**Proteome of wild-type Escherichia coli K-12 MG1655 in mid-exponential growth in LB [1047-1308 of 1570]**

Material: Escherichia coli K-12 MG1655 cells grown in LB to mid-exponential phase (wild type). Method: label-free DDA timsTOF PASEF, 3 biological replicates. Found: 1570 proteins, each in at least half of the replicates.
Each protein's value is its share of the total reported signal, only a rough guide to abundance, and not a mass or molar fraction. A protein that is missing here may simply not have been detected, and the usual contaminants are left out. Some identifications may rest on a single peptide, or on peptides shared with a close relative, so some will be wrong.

1047. fdoG, Formate dehydrogenase-O major subunit	57 ppm
1048. yajC, Sec translocon accessory complex subunit YajC	57 ppm
1049. murG, UDP-N-acetylglucosamine--N-acetylmuramyl-(pentapeptide) pyrophosphoryl-undecaprenol N-acetylglucosamine transferase	57 ppm
1050. ybhA, Pyridoxal phosphate phosphatase YbhA	57 ppm
1051. proB, Glutamate 5-kinase	57 ppm
1052. rlmM, Ribosomal RNA large subunit methyltransferase M	56 ppm
1053. dnaT, Replication restart protein DnaT	56 ppm
1054. motB, Motility protein B	56 ppm
1055. racR, DNA-binding transcriptional repressor RacR	56 ppm
1056. rdsA, Ribosomal RNA dihydrouridine synthase	56 ppm
1057. dinI, DNA damage-inducible protein I	56 ppm
1058. mnmE, tRNA modification GTPase MnmE	56 ppm
1059. yggS, Pyridoxal phosphate homeostasis protein	56 ppm
1060. yfgJ, Uncharacterized protein YfgJ	55 ppm
1061. pdxI, Pyridoxine 4-dehydrogenase	55 ppm
1062. panZ, PanD regulatory factor	55 ppm
1063. matP, Macrodomain Ter protein	55 ppm
1064. lsrB, Autoinducer 2-binding protein LsrB	55 ppm
1065. ptsN, Nitrogen regulatory protein	55 ppm
1066. pmrD, Signal transduction protein PmrD	55 ppm
1067. nagC, DNA-binding transcriptional dual regulator NagC	55 ppm
1068. yecM, Protein YecM	55 ppm
1069. nanQ, N-acetylneuraminate anomerase NanQ	55 ppm, seen in 2 of 3
1070. purE, N5-carboxyaminoimidazole ribonucleotide mutase	54 ppm
1071. syd, Protein Syd	54 ppm
1072. eutL, Bacterial microcompartment shell protein EutL	54 ppm
1073. pliG, Inhibitor of g-type lysozyme	54 ppm
1074. mqsA, Antitoxin MqsA	54 ppm
1075. rsmB, Ribosomal RNA small subunit methyltransferase B	54 ppm
1076. yheS, Probable ATP-binding protein YheS	54 ppm
1077. ybfF, Esterase YbfF	54 ppm
1078. bepA, Beta-barrel assembly-enhancing protease	54 ppm
1079. evgA, DNA-binding transcriptional activator EvgA	53 ppm
1080. csrA, Carbon storage regulator	53 ppm
1081. smrB, Ribosome rescue factor SmrB	53 ppm
1082. ycgN, UPF0260 protein YcgN	53 ppm
1083. hemN, Oxygen-independent coproporphyrinogen III oxidase	53 ppm
1084. pcm, Protein-L-isoaspartate O-methyltransferase	53 ppm
1085. murF, UDP-N-acetylmuramoyl-tripeptide--D-alanyl-D-alanine ligase	53 ppm
1086. talA, Transaldolase A	53 ppm
1087. gntR, HTH-type transcriptional regulator GntR	53 ppm
1088. topB, DNA topoisomerase 3	52 ppm
1089. avtA, Valine--pyruvate aminotransferase	52 ppm, seen in 2 of 3
1090. betB, Betaine aldehyde dehydrogenase	52 ppm
1091. cohE, Prophage repressor CohE	52 ppm
1092. fruK, 1-phosphofructokinase	52 ppm
1093. rsd, Regulator of sigma D	52 ppm
1094. ruvB, Holliday junction branch migration complex subunit RuvB	52 ppm
1095. wbbK, Putative glycosyltransferase WbbK	51 ppm
1096. kdsD, Arabinose 5-phosphate isomerase KdsD	51 ppm
1097. yagE, Putative 2-dehydro-3-deoxy-D-gluconate aldolase YagE	51 ppm
1098. yggU, UPF0235 protein YggU	51 ppm
1099. lpxA, Acyl-[acyl-carrier-protein]--UDP-N-acetylglucosamine O-acyltransferase	51 ppm
1100. ribF, Bifunctional riboflavin kinase/FMN adenylyltransferase	50 ppm
1101. ydbL, Probable chaperone-like protein YdbL	50 ppm
1102. cspB, Cold shock-like protein CspB	50 ppm
1103. hisH, Imidazole glycerol phosphate synthase subunit HisH	50 ppm, seen in 2 of 3
1104. dapF, Diaminopimelate epimerase	50 ppm
1105. serA, D-3-phosphoglycerate dehydrogenase	50 ppm
1106. ygiF, Inorganic triphosphatase	50 ppm
1107. ybgS, Uncharacterized protein YbgS	50 ppm
1108. hypB, Hydrogenase maturation factor HypB	49 ppm
1109. tsaB, tRNA threonylcarbamoyladenosine biosynthesis protein TsaB	49 ppm
1110. mrr, Type IV methyl-directed restriction enzyme EcoKMrr	49 ppm
1111. glgB, 1,4-alpha-glucan branching enzyme GlgB	49 ppm
1112. gntK, Thermoresistant gluconokinase	49 ppm
1113. tusB, Protein TusB	49 ppm, seen in 2 of 3
1114. phoB, Phosphate regulon transcriptional regulatory protein PhoB	48 ppm
1115. yjgM, Uncharacterized N-acetyltransferase YjgM	48 ppm
1116. yghU, Disulfide-bond oxidoreductase YghU	48 ppm
1117. yheV, Uncharacterized protein YheV	48 ppm
1118. selB, Selenocysteine-specific elongation factor	48 ppm
1119. amiA, N-acetylmuramoyl-L-alanine amidase AmiA	48 ppm
1120. yrfG, GMP/IMP nucleotidase YrfG	48 ppm
1121. hrpA, ATP-dependent RNA helicase HrpA	48 ppm, seen in 2 of 3
1122. argP, HTH-type transcriptional regulator ArgP	48 ppm
1123. yahJ, Uncharacterized protein YahJ	48 ppm
1124. agaR, Putative aga operon transcriptional repressor	48 ppm
1125. queF, NADPH-dependent 7-cyano-7-deazaguanine reductase	48 ppm
1126. tcyN, L-cystine transport system ATP-binding protein TcyN	48 ppm
1127. ycbX, Uncharacterized protein YcbX	47 ppm
1128. rsgA, Small ribosomal subunit biogenesis GTPase RsgA	47 ppm
1129. yecA, Uncharacterized protein YecA	47 ppm
1130. mazF, Endoribonuclease toxin MazF	47 ppm, seen in 2 of 3
1131. sseB, Protein SseB	47 ppm
1132. mdoB, Phosphoglycerol transferase I	47 ppm
1133. mutT, 8-oxo-dGTP diphosphatase	47 ppm
1134. selA, L-seryl-tRNA(Sec) selenium transferase	47 ppm
1135. rsmJ, Ribosomal RNA small subunit methyltransferase J	47 ppm
1136. comR, HTH-type transcriptional repressor ComR	47 ppm
1137. argI, Ornithine carbamoyltransferase subunit I	46 ppm
1138. hisG, ATP phosphoribosyltransferase	46 ppm
1139. yigL, Pyridoxal phosphate phosphatase YigL	46 ppm
1140. serB, Phosphoserine phosphatase	46 ppm
1141. yhiI, Uncharacterized protein YhiI	46 ppm
1142. yadG, Uncharacterized ABC transporter ATP-binding protein YadG	46 ppm
1143. garK, Glycerate 2-kinase	46 ppm
1144. ybcK, Uncharacterized protein YbcK	46 ppm
1145. cydA, Cytochrome bd-I ubiquinol oxidase subunit 1	46 ppm
1146. cra, Catabolite repressor/activator	45 ppm
1147. rlpA, Endolytic peptidoglycan transglycosylase RlpA	45 ppm
1148. rseA, Anti-sigma-E factor RseA	45 ppm
1149. ynhG, Probable L,D-transpeptidase YnhG	45 ppm
1150. nsrR, HTH-type transcriptional repressor NsrR	45 ppm
1151. gudD, Glucarate dehydratase	45 ppm
1152. cbpA, Curved DNA-binding protein	45 ppm
1153. yeeZ, Protein YeeZ	45 ppm
1154. ybeY, Endoribonuclease YbeY	45 ppm
1155. pncB, Nicotinate phosphoribosyltransferase	45 ppm
1156. argG, Argininosuccinate synthase	45 ppm
1157. ubiC, Chorismate pyruvate-lyase	44 ppm
1158. wecB, UDP-N-acetylglucosamine 2-epimerase	44 ppm
1159. rlhA, 23S rRNA 5-hydroxycytidine C2501 synthase	44 ppm
1160. amiB, N-acetylmuramoyl-L-alanine amidase AmiB	44 ppm
1161. yccJ, Uncharacterized protein YccJ	44 ppm, seen in 2 of 3
1162. pcnB, Poly(A) polymerase I	43 ppm
1163. rimJ, [Ribosomal protein uS5]-alanine N-acetyltransferase	43 ppm
1164. glnK, Nitrogen regulatory protein GlnK	43 ppm, seen in 2 of 3
1165. msyB, Acidic protein MsyB	43 ppm
1166. wbbJ, Putative lipopolysaccharide biosynthesis O-acetyl transferase WbbJ	43 ppm
1167. trmH, tRNA (guanosine(18)-2'-O)-methyltransferase	43 ppm
1168. oppD, Oligopeptide transport ATP-binding protein OppD	43 ppm
1169. yiaD, Probable lipoprotein YiaD	42 ppm
1170. yfiH, Purine nucleoside phosphorylase YfiH	42 ppm, seen in 2 of 3
1171. rlmA, 23S rRNA (guanine(745)-N(1))-methyltransferase	42 ppm
1172. yebF, Protein YebF	41 ppm
1173. pxpB, 5-oxoprolinase subunit B	41 ppm
1174. tatA, Sec-independent protein translocase protein TatA	41 ppm
1175. yeaC, Uncharacterized protein YeaC	41 ppm
1176. yjeI, Uncharacterized protein YjeI	41 ppm
1177. flk, Flagellar regulator flk	41 ppm
1178. yedF, Putative sulfur carrier protein YedF	41 ppm
1179. yigB, 5-amino-6-(5-phospho-D-ribitylamino)uracil phosphatase YigB	41 ppm
1180. fliL, Flagellar protein FliL	41 ppm
1181. bolA, DNA-binding transcriptional regulator BolA	41 ppm
1182. glpE, Thiosulfate sulfurtransferase GlpE	41 ppm
1183. gldA, Glycerol dehydrogenase	41 ppm
1184. fpr, Flavodoxin/ferredoxin--NADP reductase	41 ppm
1185. psd, Phosphatidylserine decarboxylase proenzyme	40 ppm
1186. moaD, Molybdopterin synthase sulfur carrier subunit	40 ppm
1187. yacC, Uncharacterized protein YacC	40 ppm
1188. ruvA, Holliday junction branch migration complex subunit RuvA	40 ppm
1189. ptrA, Protease 3	40 ppm
1190. coaBC, Coenzyme A biosynthesis bifunctional protein CoaBC	40 ppm
1191. lamB, Maltoporin	40 ppm
1192. ybaY, Uncharacterized lipoprotein YbaY	40 ppm
1193. rpoS, RNA polymerase sigma factor RpoS	39 ppm
1194. rnk, Regulator of nucleoside diphosphate kinase	39 ppm
1195. fepB, Ferric enterobactin-binding periplasmic protein FepB	39 ppm
1196. rlmL, Ribosomal RNA large subunit methyltransferase K/L	39 ppm
1197. artJ, ABC transporter arginine-binding protein 1	39 ppm
1198. ykgF, Uncharacterized electron transport protein YkgF	39 ppm
1199. cspG, Cold shock-like protein CspG	39 ppm, seen in 2 of 3
1200. exuR, Exu regulon transcriptional regulator	39 ppm, seen in 2 of 3
1201. astC, Succinylornithine transaminase	39 ppm
1202. ymdB, O-acetyl-ADP-ribose deacetylase	39 ppm
1203. yejG, Uncharacterized protein YejG	38 ppm
1204. holC, DNA polymerase III subunit chi	38 ppm
1205. alaC, Glutamate-pyruvate aminotransferase AlaC	38 ppm, seen in 2 of 3
1206. yhbS, Uncharacterized N-acetyltransferase YhbS	38 ppm
1207. srlE, PTS system glucitol/sorbitol-specific EIIB component	37 ppm
1208. menC, o-succinylbenzoate synthase	37 ppm
1209. xylF, D-xylose-binding periplasmic protein	37 ppm
1210. yheO, Uncharacterized protein YheO	37 ppm
1211. argR, Arginine repressor	37 ppm
1212. yfeC, Uncharacterized protein YfeC	37 ppm
1213. ugpQ, Glycerophosphodiester phosphodiesterase, cytoplasmic	37 ppm
1214. ytfE, Iron-sulfur cluster repair protein YtfE	37 ppm
1215. ade, Adenine deaminase	36 ppm
1216. yffB, Protein YffB	36 ppm
1217. tyrR, HTH-type transcriptional regulatory protein TyrR	36 ppm
1218. zntR, HTH-type transcriptional regulator ZntR	36 ppm
1219. yeaO, Uncharacterized protein YeaO	36 ppm
1220. coaA, Pantothenate kinase	36 ppm
1221. zapG, Z-ring associated protein G	36 ppm
1222. yqjC, Protein YqjC	36 ppm
1223. murQ, N-acetylmuramic acid 6-phosphate etherase	36 ppm
1224. csdA, Cysteine desulfurase CsdA	36 ppm
1225. relE, mRNA interferase toxin RelE	36 ppm
1226. nagD, Ribonucleotide monophosphatase NagD	36 ppm
1227. ydcI, Uncharacterized HTH-type transcriptional regulator YdcI	36 ppm
1228. amn, AMP nucleosidase	35 ppm
1229. hypE, Carbamoyl dehydratase HypE	35 ppm
1230. darP, Dual-action ribosomal maturation protein DarP	35 ppm
1231. nanR, HTH-type transcriptional repressor NanR	34 ppm
1232. ydjF, Uncharacterized HTH-type transcriptional regulator YdjF	34 ppm
1233. fliK, Flagellar hook-length control protein	34 ppm
1234. ycgM, Oxaloacetate tautomerase YcgM	34 ppm
1235. rsxC, Ion-translocating oxidoreductase complex subunit C	34 ppm
1236. ykfB, Uncharacterized protein YkfB	34 ppm
1237. epd, D-erythrose-4-phosphate dehydrogenase	34 ppm
1238. ymgD, Uncharacterized protein YmgD	34 ppm
1239. garD, Galactarate dehydratase (L-threo-forming)	34 ppm, seen in 2 of 3
1240. yehS, Uncharacterized protein YehS	33 ppm
1241. mutM, Formamidopyrimidine-DNA glycosylase	33 ppm
1242. bioD2, ATP-dependent dethiobiotin synthetase BioD 2	33 ppm
1243. fimC, Chaperone protein FimC	33 ppm
1244. smrA, Probable DNA endonuclease SmrA	33 ppm
1245. wecE, dTDP-4-amino-4,6-dideoxygalactose transaminase	33 ppm
1246. bhsA, Multiple stress resistance protein BhsA	33 ppm
1247. ptsP, Phosphoenolpyruvate-dependent phosphotransferase system	32 ppm
1248. mlaF, Intermembrane phospholipid transport system ATP-binding protein MlaF	32 ppm
1249. purN, Phosphoribosylglycinamide formyltransferase	32 ppm
1250. fabR, HTH-type transcriptional repressor FabR	32 ppm
1251. yoaC, Uncharacterized protein YoaC	32 ppm
1252. ybfE, Uncharacterized protein YbfE	32 ppm
1253. ppx, Exopolyphosphatase	32 ppm
1254. yjcO, Sel1-repeat-containing protein YjcO	32 ppm
1255. yjhU, Uncharacterized transcriptional regulator YjhU	32 ppm
1256. ypfH, Esterase YpfH	32 ppm
1257. fadB, Fatty acid oxidation complex subunit alpha	31 ppm
1258. slt, Soluble lytic murein transglycosylase	31 ppm
1259. metL, Bifunctional aspartokinase/homoserine dehydrogenase 2	31 ppm
1260. epmA, Elongation factor P--(R)-beta-lysine ligase	31 ppm
1261. ompF, Outer membrane porin F	31 ppm
1262. frsA, Esterase FrsA	31 ppm
1263. hisB, Histidine biosynthesis bifunctional protein HisB	31 ppm
1264. bioH, Pimeloyl-[acyl-carrier protein] methyl ester esterase	31 ppm
1265. lepB, Signal peptidase I	31 ppm
1266. hemX, Protein HemX	31 ppm
1267. rep, ATP-dependent DNA helicase Rep	31 ppm
1268. rsmD, Ribosomal RNA small subunit methyltransferase D	30 ppm, seen in 2 of 3
1269. pptA, Tautomerase PptA	30 ppm
1270. slmA, Nucleoid occlusion factor SlmA	30 ppm, seen in 2 of 3
1271. copA, Copper-exporting P-type ATPase	30 ppm
1272. ilvC, Ketol-acid reductoisomerase (NADP(+))	30 ppm
1273. dnaQ, DNA polymerase III subunit epsilon	29 ppm
1274. ybiJ, Uncharacterized protein YbiJ	29 ppm, seen in 2 of 3
1275. rihC, Non-specific ribonucleoside hydrolase RihC	29 ppm
1276. nanY, 2,7-anhydro-N-acetylneuraminate hydratase	29 ppm
1277. yefM, Antitoxin YefM	29 ppm
1278. artP, Arginine transport ATP-binding protein ArtP	29 ppm
1279. gstB, Glutathione S-transferase GstB	29 ppm
1280. fumD, Fumarase D	29 ppm
1281. holD, DNA polymerase III subunit psi	29 ppm
1282. metN, Methionine import ATP-binding protein MetN	29 ppm
1283. glgC, Glucose-1-phosphate adenylyltransferase	29 ppm, seen in 2 of 3
1284. dcd, dCTP deaminase	28 ppm
1285. yfeY, Uncharacterized protein YfeY	28 ppm
1286. gabD, Succinate-semialdehyde dehydrogenase [NADP(+)] GabD	28 ppm
1287. galS, HTH-type transcriptional regulator GalS	28 ppm
1288. cedA, Cell division activator CedA	28 ppm
1289. sdaC, Serine transporter SdaC	28 ppm
1290. rsmI, Ribosomal RNA small subunit methyltransferase I	28 ppm
1291. lsrF, 3-hydroxy-5-phosphonooxypentane-2,4-dione thiolase	28 ppm
1292. mmuM, Homocysteine S-methyltransferase	28 ppm
1293. puuR, HTH-type transcriptional regulator PuuR	28 ppm
1294. yfeD, Uncharacterized protein YfeD	28 ppm
1295. yfaY, NMN amidohydrolase-like protein YfaY	28 ppm
1296. recJ, Single-stranded-DNA-specific exonuclease RecJ	28 ppm
1297. tatD, 3'-5' ssDNA/RNA exonuclease TatD	28 ppm
1298. yfjT, Uncharacterized protein YfjT	28 ppm, seen in 2 of 3
1299. rimI, [Ribosomal protein bS18]-alanine N-acetyltransferase	27 ppm
1300. purM, Phosphoribosylformylglycinamidine cyclo-ligase	27 ppm
1301. aroL, Shikimate kinase 2	27 ppm
1302. tmk, Thymidylate kinase	27 ppm, seen in 2 of 3
1303. menI, 1,4-dihydroxy-2-naphthoyl-CoA hydrolase	27 ppm
1304. prpB, 2-methylisocitrate lyase	27 ppm
1305. secD, Protein translocase subunit SecD	27 ppm
1306. aroE, Shikimate dehydrogenase (NADP(+))	27 ppm
1307. lpxM, Lipid A biosynthesis myristoyltransferase	27 ppm
1308. nudF, ADP-ribose pyrophosphatase	27 ppm